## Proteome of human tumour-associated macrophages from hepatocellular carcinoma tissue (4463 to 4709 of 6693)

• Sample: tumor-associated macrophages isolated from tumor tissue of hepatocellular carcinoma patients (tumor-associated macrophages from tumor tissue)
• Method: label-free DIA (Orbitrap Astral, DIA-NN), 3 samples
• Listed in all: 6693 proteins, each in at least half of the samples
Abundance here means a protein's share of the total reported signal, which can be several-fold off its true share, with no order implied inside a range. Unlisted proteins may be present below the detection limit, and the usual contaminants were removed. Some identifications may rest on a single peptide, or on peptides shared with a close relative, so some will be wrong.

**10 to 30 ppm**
gene	protein
A0A2R8Y3M9	Complement factor I
ABHD5	1-acylglycerol-3-phosphate O-acyltransferase ABHD5
ADGRL2	Adhesion G protein-coupled receptor L2
AFF1	AF4/FMR2 family member 1
AKAP1	A-kinase anchor protein 1, mitochondrial
AMPD3	AMP deaminase 3
ANAPC2	Anaphase-promoting complex subunit 2
ARHGEF6	Rho guanine nucleotide exchange factor 6
ATG16L1	Autophagy-related protein 16-1
ATM	Serine-protein kinase ATM
ATP2B2	Plasma membrane calcium-transporting ATPase 2
ATP9B	Probable phospholipid-transporting ATPase IIB
ATPAF1	ATP synthase mitochondrial F1 complex assembly factor 1
ATPAF2	ATP synthase mitochondrial F1 complex assembly factor 2
B4GALT1	Beta-1,4-galactosyltransferase 1
BABAM2	BRISC and BRCA1-A complex member 2
BCS1L	Mitochondrial chaperone BCS1
BNIP3	BCL2/adenovirus E1B 19 kDa protein-interacting protein 3
BUD13	BUD13 homolog
BZW2	eIF5-mimic protein 1
C17orf75	Protein Njmu-R1
CASP7	Caspase-7
CD14	Monocyte differentiation antigen CD14
CD70	CD70 antigen
CD84	SLAM family member 5
CD99L2	CD99 antigen-like protein 2
CDC123	Translation initiation factor eIF2 assembly protein
CDK1	Cyclin-dependent kinase 1
CFAP20	Cilia- and flagella-associated protein 20
CFAP44	Cilia- and flagella-associated protein 44
CFAP46	Cilia and flagella associated protein 46
CGAS	Cyclic GMP-AMP synthase
CHMP6	Charged multivesicular body protein 6
CKAP5	Cytoskeleton-associated protein 5
CLCC1	Chloride channel CLIC-like protein 1
CLIP2	CAP-Gly domain-containing linker protein 2
CLPTM1L	Lipid scramblase CLPTM1L
CNOT2	CCR4-NOT transcription complex subunit 2
COA5	Cytochrome c oxidase assembly factor 5
COPS3	COP9 signalosome complex subunit 3
CPEB3	Cytoplasmic polyadenylation element-binding protein 3
CSNK1A1	Casein kinase I isoform alpha
CTAGE1	cTAGE family member 2
CTDP1	RNA polymerase II subunit A C-terminal domain phosphatase
CTNNA1	Catenin alpha-1
CWC22	Pre-mRNA-splicing factor CWC22 homolog
CYTH4	Cytohesin-4
DCAF8	DDB1- and CUL4-associated factor 8
DDX28	Probable ATP-dependent RNA helicase DDX28
DEAF1	Deformed epidermal autoregulatory factor 1 homolog
DEF6	Differentially expressed in FDCP 6 homolog
DEGS1	Sphingolipid delta(4)-desaturase DES1
DGKZ	Diacylglycerol kinase zeta
DHPS	Deoxyhypusine synthase
DHX37	Probable ATP-dependent RNA helicase DHX37
DNAJC13	DnaJ homolog subfamily C member 13
DNLZ	DNL-type zinc finger protein
DOCK7	Dedicator of cytokinesis protein 7
DOT1L	Histone-lysine N-methyltransferase, H3 lysine-79 specific
DPAGT1	UDP-N-acetylglucosamine--dolichyl-phosphate N-acetylglucosaminephosphotransferase
DPP9	Dipeptidyl peptidase 9
DRG1	Developmentally-regulated GTP-binding protein 1
DVL3	Segment polarity protein dishevelled homolog DVL-3
DYNLT1	Dynein light chain Tctex-type 1
ECHDC2	Enoyl-CoA hydratase domain-containing protein 2, mitochondrial
ECPAS	Ecm29 proteasome adaptor and scaffold
EDC3	Enhancer of mRNA-decapping protein 3
EDEM2	ER degradation-enhancing alpha-mannosidase-like protein 2
EIF2B1	Translation initiation factor eIF2B subunit alpha
EIF2B2	Translation initiation factor eIF2B subunit beta
EIPR1	EARP complex and GARP complex interacting protein 1
EML4	Echinoderm microtubule-associated protein-like 4
EOGT	EGF domain-specific O-linked N-acetylglucosamine transferase
EPHX1	Epoxide hydrolase 1
ERCC1	DNA excision repair protein ERCC-1
ERCC3	General transcription and DNA repair factor IIH helicase/translocase subunit XPB
FAM120A	Constitutive coactivator of PPAR-gamma-like protein 1
FAM20B	Glycosaminoglycan xylosylkinase
FBN2	Fibrillin-2
FCF1	rRNA-processing protein FCF1 homolog
FCHO2	F-BAR domain only protein 2
FILIP1L	Filamin A-interacting protein 1-like
FNDC3B	Fibronectin type III domain-containing protein 3B
GALE	UDP-glucose 4-epimerase
GMPR2	GMP reductase 2
GNL3L	Guanine nucleotide-binding protein-like 3-like protein
GOT1	Aspartate aminotransferase, cytoplasmic
GTF2E2	Transcription initiation factor IIE subunit beta
GTF3C6	General transcription factor 3C polypeptide 6
GTPBP6	Putative GTP-binding protein 6
GXYLT1	Glucoside xylosyltransferase 1
HBS1L	HBS1-like protein
hCG_1984214	HCG1984214, isoform CRA_a
HDAC3	Histone deacetylase 3
HGH1	Protein HGH1 homolog
HMGXB4	HMG domain-containing protein 4
HPDL	4-hydroxyphenylpyruvate dioxygenase-like protein
HRAS	GTPase HRas
HSD17B8	(3R)-3-hydroxyacyl-CoA dehydrogenase
HSPA4L	Heat shock 70 kDa protein 4L
ING3	Inhibitor of growth protein
JTB	Protein JTB
KANK2	KN motif and ankyrin repeat domain-containing protein 2
KAT5	Histone acetyltransferase KAT5
KAT6A	Histone acetyltransferase KAT6A
KCNJ13	Potassium inwardly rectifying channel subfamily J member 13
KIAA0930	Uncharacterized protein KIAA0930
KLC4	Kinesin light chain 4
KNOP1	Lysine-rich nucleolar protein 1
KTI12	Protein KTI12 homolog
LAT	Linker for activation of T-cells family member 1
LDB1	LIM domain-binding protein 1
LNPK	Endoplasmic reticulum junction formation protein lunapark
LRP4	Low-density lipoprotein receptor-related protein 4
MAP3K20	Mitogen-activated protein kinase kinase kinase 20
MAP7	Ensconsin
MAPRE2	Microtubule-associated protein RP/EB family member 2
MBOAT7	Membrane-bound acylglycerophosphatidylinositol O-acyltransferase MBOAT7
MED10	Mediator of RNA polymerase II transcription subunit 10
MED11	Mediator of RNA polymerase II transcription subunit 11
MED22	Mediator of RNA polymerase II transcription subunit 22
MED28	Mediator of RNA polymerase II transcription subunit 28
MED8	Mediator of RNA polymerase II transcription subunit 8
MIER1	Mesoderm induction early response protein 1
MIF4GD	MIF4G domain-containing protein
MPDU1	Mannose-P-dolichol utilization defect 1 protein
MPG	DNA-3-methyladenine glycosylase
MRPL34	Large ribosomal subunit protein bL34m
NBAS	NBAS subunit of NRZ tethering complex
NCOR2	Nuclear receptor corepressor 2
NDUFAF5	Arginine-hydroxylase NDUFAF5, mitochondrial
NFKB2	Nuclear factor NF-kappa-B p100 subunit
NFRKB	Nuclear factor related to kappa-B-binding protein
NGRN	Neugrin
NHS	Actin remodeling regulator NHS
NLRX1	NLR family member X1
NPEPL1	Probable aminopeptidase NPEPL1
NUBP1	Cytosolic Fe-S cluster assembly factor NUBP1
NUDCD3	NudC domain-containing protein 3
NUDT16L1	Tudor-interacting repair regulator protein
OAS2	2'-5'-oligoadenylate synthase 2
ORC2	Origin recognition complex subunit 2
ORC4	Origin recognition complex subunit 4
OVCA2	Esterase OVCA2
PARS2	Probable proline--tRNA ligase, mitochondrial
PATL1	Protein PAT1 homolog 1
PCDH15	Protocadherin related 15
PCIF1	mRNA (2'-O-methyladenosine-N(6)-)-methyltransferase
PDCL3	Phosducin-like protein 3
PEX13	Peroxisomal membrane protein PEX13
PEX6	Peroxisomal ATPase PEX6
PFKFB3	6-phosphofructo-2-kinase/fructose-2,6-bisphosphatase 3
PGM3	Phosphoacetylglucosamine mutase
PHF21A	PHD finger protein 21A
PIP4P1	Type 1 phosphatidylinositol 4,5-bisphosphate 4-phosphatase
PIR	Pirin
PLCG2	1-phosphatidylinositol 4,5-bisphosphate phosphodiesterase gamma-2
POLD4	DNA polymerase delta subunit 4
PON2	Paraoxonase
PPIL2	Peptidylprolyl isomerase like 2
PPM1A	Protein phosphatase 1A
PRKAA1	5'-AMP-activated protein kinase catalytic subunit alpha-1
PRKCE	Protein kinase C epsilon type
PRKD2	Serine/threonine-protein kinase D2
PRKRA	Interferon-inducible double-stranded RNA-dependent protein kinase activator A
PTPRG	Receptor-type tyrosine-protein phosphatase gamma
PTPRK	protein-tyrosine-phosphatase
PTRH1	Peptidyl-tRNA hydrolase
PYCR3	Pyrroline-5-carboxylate reductase 3
PYURF	Protein preY, mitochondrial
RANBP10	Ran-binding protein 10
RETREG3	Reticulophagy regulator 3
RILPL2	RILP-like protein 2
RIN2	Ras and Rab interactor 2
RNASE6	Ribonuclease K6
RPF1	Ribosome production factor 1
RXRB	Retinoic acid receptor RXR-beta
SELENOP	Selenoprotein P
SEMA4D	Semaphorin 4D
SENP3	Sentrin-specific protease 3
SEPTIN10	Septin-10
SERPINA4	Kallistatin
SETD3	Actin-histidine N-methyltransferase
SH3PXD2B	SH3 and PX domain-containing protein 2B
SHKBP1	SH3KBP1-binding protein 1
SIN3A	Paired amphipathic helix protein Sin3a
SLC15A3	Solute carrier family 15 member 3
SLC23A3	Solute carrier family 23 member 3
SLC36A1	Proton-coupled amino acid transporter 1
SLC39A10	Zinc transporter ZIP10
SLC5A6	Sodium-dependent multivitamin transporter
SLC67A1	Solute carrier family 67 member A1
SLX9	Ribosome biogenesis protein SLX9 homolog
SNX4	Sorting nexin-4
SPAST	Spastin
SPRED1	Sprouty-related, EVH1 domain-containing protein 1
SPRYD7	SPRY domain-containing protein 7
SRCAP	Helicase SRCAP
SRPX2	Sushi repeat-containing protein SRPX2
SRY	Sex-determining region Y protein
SSBP3	Single-stranded DNA-binding protein 3
STAG1	Cohesin subunit SA-1
STAMBP	STAM-binding protein
STAT3	Signal transducer and activator of transcription 3
STC1	Stanniocalcin-1
STX10	Syntaxin-10
SULT1A3	Sulfotransferase 1A3
TAB2	TGF-beta-activated kinase 1 and MAP3K7-binding protein 2
TAGLN3	Transgelin-3
TANGO2	Transport and Golgi organization protein 2 homolog
TBC1D2	TBC1 domain family member 2A
TENT4B	Terminal nucleotidyltransferase 4B
TEX10	Testis-expressed protein 10
TIMM17A	Mitochondrial import inner membrane translocase subunit Tim17-A
TLE5	TLE family member 5
TMA16	Translation machinery-associated protein 16
TMEM106A	Transmembrane protein 106A
TMX4	Thioredoxin-related transmembrane protein 4
TNFRSF4	TNF receptor superfamily member 4
TPRN	Taperin
TRMT61A	tRNA (adenine(58)-N(1))-methyltransferase catalytic subunit TRMT61A
UBAP1	Ubiquitin-associated protein 1
UBE2A	Ubiquitin-conjugating enzyme E2 A
UBE2O	(E3-independent) E2 ubiquitin-conjugating enzyme
UBE2Z	Ubiquitin-conjugating enzyme E2 Z
UBE4B	Ubiquitin conjugation factor E4 B
UBR4	E3 ubiquitin-protein ligase UBR4
UMAD1	UBAP1-MVB12-associated (UMA)-domain containing protein 1
USP8	Ubiquitin carboxyl-terminal hydrolase 8
UTP11	Probable U3 small nucleolar RNA-associated protein 11
VKORC1	Vitamin K epoxide reductase complex subunit 1
VLDLR	Very low-density lipoprotein receptor
VMA12	Vacuolar ATPase assembly protein VMA12
VPS37B	Vacuolar protein sorting-associated protein 37B
WASHC3	WASH complex subunit 3
WDFY1	WD repeat and FYVE domain-containing protein 1
YIPF2	Protein YIPF2
ZBTB21	Zinc finger and BTB domain-containing protein 21
ZBTB43	Zinc finger and BTB domain-containing protein 43
ZFAND5	AN1-type zinc finger protein 5
ZMIZ1	Zinc finger MIZ domain-containing protein 1
ZMYM3	Zinc finger MYM-type protein 3
ZNF384	Zinc finger protein 384
ZNF580	Zinc finger protein 580
ZNF598	E3 ubiquitin-protein ligase ZNF598
ZNF609	Zinc finger protein 609
ZNF708	Zinc finger protein 708